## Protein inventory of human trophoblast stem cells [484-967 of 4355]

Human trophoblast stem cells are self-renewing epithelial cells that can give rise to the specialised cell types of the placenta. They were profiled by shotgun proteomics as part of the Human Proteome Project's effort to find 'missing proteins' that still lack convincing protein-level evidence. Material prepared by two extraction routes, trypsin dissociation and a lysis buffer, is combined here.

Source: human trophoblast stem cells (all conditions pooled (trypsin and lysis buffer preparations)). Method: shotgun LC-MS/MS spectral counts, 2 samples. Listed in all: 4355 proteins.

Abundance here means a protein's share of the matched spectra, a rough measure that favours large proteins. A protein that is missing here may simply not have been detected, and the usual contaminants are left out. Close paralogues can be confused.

484. AK2: 0.044%
485. CYB5R3: 0.044%
486. RPL7: 0.044%
487. NAP1L1: 0.044%
488. HNRNPUL2: 0.044%
489. ALDH2: 0.044%
490. IGF2R: 0.044%
491. PSMC4: 0.044%
492. CAPZA2: 0.043%
493. TOMM70: 0.043%
494. HSD17B10: 0.043%
495. P4HA1: 0.043%
496. PALLD: 0.043%
497. RNH1: 0.043%
498. EIF3D: 0.043%
499. CLIC3: 0.043%
500. SF3B3: 0.043%
501. PPP1R12A: 0.043%
502. CPOX: 0.043%
503. HPCAL1: 0.043%
504. STAT1: 0.043%
505. IGF2BP1: 0.043%
506. BCAT1: 0.043%
507. MCM3: 0.043%
508. HNRNPD: 0.043%
509. BAG6: 0.042%
510. EPS15: 0.042%
511. SRRM2: 0.042%
512. TRIM29: 0.042%
513. UQCRC2: 0.042%
514. PPA2: 0.042%
515. KLC1: 0.042%
516. ARCN1: 0.042%
517. ROCK1: 0.042%
518. NSUN2: 0.042%
519. PABPC4: 0.042%
520. ARF1: 0.042%
521. COPB2: 0.042%
522. OTUB1: 0.042%
523. PKP3: 0.042%
524. TMOD3: 0.042%
525. TFRC: 0.042%
526. EIF3E: 0.042%
527. SDHA: 0.041%
528. TXNRD1: 0.041%
529. ZYX: 0.041%
530. RAB11A: 0.041%
531. DDX46: 0.041%
532. MKI67: 0.041%
533. SAFB: 0.041%
534. EPS8L2: 0.041%
535. NSFL1C: 0.041%
536. FDFT1: 0.041%
537. CPD: 0.041%
538. AFDN: 0.041%
539. PSMD12: 0.041%
540. PDHB: 0.041%
541. CLINT1: 0.041%
542. EPB41L2: 0.041%
543. PRDX4: 0.041%
544. RAD23B: 0.041%
545. GARS1: 0.041%
546. EIF4A3: 0.041%
547. PSMD4: 0.041%
548. PHB1: 0.04%
549. IPO7: 0.04%
550. MAPRE1: 0.04%
551. RPN2: 0.04%
552. CAPN2: 0.04%
553. HSPG2: 0.04%
554. SWAP70: 0.04%
555. YAP1: 0.04%
556. ACTA2: 0.04%, seen in 1 of 2
557. CORO1C: 0.04%
558. HADHB: 0.04%
559. TOP1: 0.04%
560. RPS8: 0.04%
561. EML4: 0.04%
562. PITRM1: 0.04%
563. TPP2: 0.04%
564. COL1A2: 0.04%
565. COPS4: 0.04%
566. GCC2: 0.04%
567. HK2: 0.04%
568. RCC1: 0.04%
569. CYB5R1: 0.04%
570. CYFIP1: 0.039%
571. NAA15: 0.039%
572. ACADVL: 0.039%
573. PPM1G: 0.039%
574. NUP205: 0.039%
575. NCKAP1: 0.039%
576. DYNC1LI1: 0.039%
577. TMPO: 0.039%
578. LASP1: 0.039%
579. GRSF1: 0.039%
580. SEPTIN7: 0.039%
581. EIF3F: 0.039%
582. CSRP1: 0.039%
583. OXSR1: 0.039%
584. RPS12: 0.039%
585. IPO9: 0.039%
586. BIN2: 0.039%
587. RNPEP: 0.039%
588. BAG3: 0.039%
589. PPP6R3: 0.039%
590. SMC3: 0.039%
591. STOML2: 0.039%
592. SF3A1: 0.039%
593. RPS18: 0.039%
594. MSH6: 0.039%
595. PSMA6: 0.039%
596. SFXN1: 0.038%
597. SLC2A3/SLC2A14: 0.038%
598. LONP1: 0.038%
599. HIP1R: 0.038%
600. ERP44: 0.038%
601. DYNLL2: 0.038%
602. NUTF2: 0.038%
603. SKP1: 0.038%
604. SRP54: 0.038%
605. AKAP13: 0.038%
606. SRSF1: 0.038%
607. COX4I1: 0.038%
608. HDGF: 0.038%
609. MIA3: 0.038%
610. SEC23B: 0.038%
611. AP3D1: 0.038%
612. GOLGA2: 0.038%
613. FKBP1A: 0.038%
614. SHMT2: 0.038%
615. MAPK1: 0.038%
616. STXBP2: 0.037%
617. NAP1L4: 0.037%
618. OSBPL3: 0.037%
619. PGM2: 0.037%
620. MARCKS: 0.037%
621. ALDH18A1: 0.037%
622. SLC25A13: 0.037%
623. FUBP3: 0.037%
624. NID1: 0.037%
625. TXNL1: 0.037%
626. MDH1: 0.037%
627. NOP58: 0.037%
628. FAM120A: 0.037%
629. EIF5: 0.037%
630. MPRIP: 0.037%
631. ATAD3B: 0.037%
632. SERPINB5: 0.037%
633. GBF1: 0.037%
634. SSRP1: 0.036%
635. JPT2: 0.036%
636. RBM12: 0.036%
637. UBA6: 0.036%
638. BAX: 0.036%
639. H1-5: 0.036%
640. NCAPD2: 0.036%
641. LIN28B: 0.036%
642. CPNE3: 0.036%
643. NOP56: 0.036%
644. VDAC2: 0.036%
645. DYNC1LI2: 0.036%
646. ESD: 0.036%
647. RTRAF: 0.036%
648. ARID3A: 0.036%
649. TUBB1: 0.036%, seen in 1 of 2
650. USP7: 0.036%
651. TUBA1C: 0.036%
652. SLC25A5: 0.036%
653. CLU: 0.036%
654. CRYBG1: 0.035%
655. RCN2: 0.035%
656. HNRNPDL: 0.035%
657. TFG: 0.035%
658. DCTN2: 0.035%
659. PRPF6: 0.035%
660. PRRC2C: 0.035%
661. TMED10: 0.035%
662. PRKAR2A: 0.035%
663. ASCC3: 0.035%
664. ILF2: 0.035%
665. MAT2A: 0.035%
666. U2AF2: 0.035%
667. SET: 0.035%
668. PRDX3: 0.035%
669. HMGB1: 0.035%
670. LRRC59: 0.035%
671. OPA1: 0.035%
672. PFAS: 0.035%
673. PSMA1: 0.035%
674. HSD17B1: 0.035%
675. ENAH: 0.035%
676. NHERF1: 0.035%
677. PNP: 0.035%
678. PPP5C: 0.035%
679. DDX39A: 0.035%
680. UBAP2L: 0.035%
681. CDC5L: 0.035%
682. SUPT16H: 0.035%
683. UBE2N: 0.035%
684. MYO18A: 0.035%
685. ANP32A: 0.035%
686. EWSR1: 0.035%
687. TPD52L2: 0.034%
688. SH3KBP1: 0.034%
689. BLVRB: 0.034%
690. LETM1: 0.034%
691. PAICS: 0.034%
692. CYRIB: 0.034%
693. RPS17: 0.034%
694. SMARCC1: 0.034%
695. SRRT: 0.034%
696. MCM4: 0.034%
697. GOT1: 0.034%
698. MCCC2: 0.034%
699. RAB5C: 0.034%
700. ALDOC: 0.034%
701. RPS6: 0.034%
702. ATXN10: 0.034%
703. TIAL1: 0.034%
704. SRSF2: 0.034%
705. TACC1: 0.034%
706. DBNL: 0.034%
707. ISYNA1: 0.034%
708. VASP: 0.034%
709. AHSA1: 0.033%
710. CAPG: 0.033%
711. HEATR1: 0.033%
712. DST: 0.033%
713. HMOX2: 0.033%
714. PSMD5: 0.033%
715. RPL7A: 0.033%
716. SMC2: 0.033%
717. SNX5: 0.033%
718. AIFM1: 0.033%
719. APEH: 0.033%
720. MYO1E: 0.033%
721. PTPRF: 0.033%
722. CYB5A: 0.033%
723. RDX: 0.033%
724. PXN: 0.033%
725. FARSA: 0.033%
726. RHPN2: 0.033%
727. RPS5: 0.033%
728. ETFA: 0.033%
729. VDAC3: 0.033%
730. AAK1: 0.033%
731. DNAJC7: 0.033%
732. VPS4B: 0.033%
733. RAD50: 0.033%
734. YBX3: 0.033%
735. RPS19: 0.033%
736. CS: 0.033%
737. IDH3A: 0.033%
738. GALNT2: 0.033%
739. ESYT2: 0.033%
740. MICALL1: 0.033%
741. CNN2: 0.033%
742. EEF1A2: 0.033%
743. CAPN1: 0.033%
744. LMAN2: 0.033%
745. RPS14: 0.033%
746. UBQLN1: 0.032%
747. SLC25A24: 0.032%
748. FLII: 0.032%
749. ERO1A: 0.032%
750. PSMD7: 0.032%
751. ACIN1: 0.032%
752. STS: 0.032%
753. UBAP2: 0.032%
754. PRPS1: 0.032%
755. CUL1: 0.032%
756. GLS: 0.032%
757. TUBB3: 0.032%
758. HTATSF1: 0.032%
759. NUP54: 0.032%
760. RUVBL2: 0.032%
761. RPS20: 0.032%
762. GOT2: 0.032%
763. G3BP2: 0.032%
764. SEC24C: 0.032%
765. HSPE1: 0.032%
766. DDX6: 0.032%
767. ACTR2: 0.032%
768. EIF2S3: 0.032%
769. MCM2: 0.031%
770. P4HA2: 0.031%
771. UBE2V1: 0.031%
772. DNAJC13: 0.031%
773. BSG: 0.031%
774. PACSIN3: 0.031%
775. SRP68: 0.031%
776. OGFR: 0.031%
777. UGDH: 0.031%
778. ANXA7: 0.031%
779. ROCK2: 0.031%
780. GAPVD1: 0.031%
781. COLGALT1: 0.031%
782. RPS10: 0.031%
783. SLC2A1: 0.031%
784. STAT3: 0.031%
785. RAN: 0.031%
786. HSD17B4: 0.031%
787. ALDH4A1: 0.031%
788. EHD2: 0.031%
789. LMCD1: 0.031%
790. PFKL: 0.031%
791. EFHD1: 0.031%
792. SSR4: 0.031%
793. FAM83H: 0.031%
794. CYB5B: 0.031%
795. PPME1: 0.031%
796. RAP1GDS1: 0.031%
797. GGH: 0.031%
798. CAPNS1: 0.031%
799. CUL2: 0.031%
800. TXNDC5: 0.031%
801. LUC7L2: 0.031%
802. HSPA4L: 0.031%
803. FLOT2: 0.031%
804. UCHL3: 0.03%
805. DDB1: 0.03%
806. EEF1B2: 0.03%
807. PALM3: 0.03%
808. RCN3: 0.03%
809. EIF6: 0.03%
810. EIF4E: 0.03%
811. PITPNB: 0.03%
812. SMC4: 0.03%
813. DPP4: 0.03%
814. NCBP1: 0.03%
815. PLIN2: 0.03%
816. GOLGA3: 0.03%
817. FKBP3: 0.03%
818. DNAJA2: 0.03%
819. CLUH: 0.03%
820. RPL24: 0.03%
821. UPP1: 0.03%
822. CUL4B: 0.03%
823. PPP1R7: 0.03%
824. PSME3: 0.03%
825. PSMD6: 0.03%
826. NRDC: 0.03%
827. ARF4: 0.03%
828. RPS6KA1: 0.03%
829. PPFIBP1: 0.03%
830. GRHPR: 0.03%
831. MCM7: 0.03%
832. THRAP3: 0.029%
833. LUZP1: 0.029%
834. FTO: 0.029%
835. STK10: 0.029%
836. PDCD11: 0.029%
837. TACSTD2: 0.029%
838. LPP: 0.029%
839. GIGYF2: 0.029%
840. ERLIN2: 0.029%
841. MOGS: 0.029%
842. DYNC1I2: 0.029%
843. PPP1R13L: 0.029%
844. SEC22B: 0.029%
845. DFFA: 0.029%
846. TTLL12: 0.029%
847. DLD: 0.029%
848. LSS: 0.029%
849. GPX1: 0.029%
850. H1-3: 0.029%
851. ECE1: 0.029%
852. VAPB: 0.029%
853. TCERG1: 0.029%
854. TRMT10C: 0.029%
855. PTPN1: 0.029%
856. CSNK2A1: 0.029%
857. ATP6V0A1: 0.029%
858. BCAP31: 0.029%
859. CCDC6: 0.029%
860. MAN2B1: 0.029%
861. YWHAH: 0.029%
862. RBMX: 0.029%
863. HARS1: 0.029%
864. CPSF6: 0.029%
865. NME1: 0.029%
866. GNB1: 0.029%
867. ARHGAP18: 0.029%
868. AKR7A2: 0.029%
869. KHDRBS1: 0.028%
870. S100A16: 0.028%
871. ANKHD1: 0.028%
872. SOD1: 0.028%
873. SCFD1: 0.028%
874. UBA2: 0.028%
875. APEX1: 0.028%
876. KPNA6: 0.028%
877. ARPC5: 0.028%
878. ARFIP1: 0.028%
879. TBCA: 0.028%
880. PHB2: 0.028%
881. NACA: 0.028%
882. MIF: 0.028%
883. PSMB1: 0.028%
884. PODXL: 0.028%
885. SEC13: 0.028%
886. RAB11FIP1: 0.028%
887. USP47: 0.028%
888. ACAT1: 0.028%
889. PRMT5: 0.028%
890. DSG3: 0.028%
891. EXOC7: 0.028%
892. NMT1: 0.028%
893. ALDH9A1: 0.028%
894. GLOD4: 0.028%
895. MAGED2: 0.028%
896. STIM1: 0.028%
897. ERC1: 0.028%
898. TXN: 0.028%
899. DNAJC3: 0.028%
900. GEMIN5: 0.028%
901. FDPS: 0.028%
902. EXOC4: 0.028%
903. NUP98: 0.028%
904. ACTL6A: 0.028%
905. MDC1: 0.028%
906. TOMM34: 0.028%
907. CAT: 0.028%
908. GSPT1: 0.028%
909. TBCD: 0.028%
910. OAT: 0.028%
911. DDAH1: 0.028%
912. PEG10: 0.028%
913. PUF60: 0.028%
914. DPP3: 0.028%
915. ALYREF: 0.028%
916. RHOA: 0.027%
917. ITSN1: 0.027%
918. CMPK1: 0.027%
919. GAA: 0.027%
920. PDIA5: 0.027%
921. UBE2L3: 0.027%
922. STMN1: 0.027%
923. SCP2: 0.027%
924. CAPRIN1: 0.027%
925. FNBP1L: 0.027%
926. RPL23A: 0.027%
927. ACAT2: 0.027%
928. PEG3: 0.027%
929. AFAP1L2: 0.027%
930. CPVL: 0.027%
931. SNX1: 0.027%
932. EIF3G: 0.027%
933. SEC63: 0.027%
934. CDK1: 0.027%
935. ADAM10: 0.027%
936. HNRNPH3: 0.027%
937. BTF3: 0.027%
938. MYBBP1A: 0.027%
939. CRYZ: 0.027%
940. HMOX1: 0.027%
941. UBA3: 0.027%
942. TMED2: 0.027%
943. YWHAG: 0.027%
944. SNRPD3: 0.027%
945. ADSS2: 0.027%
946. AIMP1: 0.027%
947. RO60: 0.027%
948. PLEKHA6: 0.027%
949. NES: 0.027%
950. NUP214: 0.027%
951. SUCLG1: 0.027%
952. PRPF19: 0.027%
953. COPS2: 0.027%
954. RBM39: 0.027%
955. GFM1: 0.027%
956. STRN: 0.027%
957. LYPLA2: 0.027%
958. MPP7: 0.027%
959. CTPS1: 0.027%
960. RAB1A: 0.026%
961. AGPS: 0.026%
962. RAB3GAP2: 0.026%
963. MT-CO2: 0.026%
964. NAT10: 0.026%
965. BZW2: 0.026%
966. CNOT1: 0.026%
967. S100A6: 0.026%